# HCLS1 Hematopoietic cell-specific Lyn substrate 1 in Bos taurus [Q3SYW3]

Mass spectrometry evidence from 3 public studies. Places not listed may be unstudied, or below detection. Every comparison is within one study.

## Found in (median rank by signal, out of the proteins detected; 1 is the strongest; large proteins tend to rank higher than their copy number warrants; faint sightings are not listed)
  testis [no. 500 of 4400 (1 study)]
  milk somatic cells [no. 330 of 1500 (1 study)]
  arcuate nucleus [no. 1900 of 4300 (1 study)]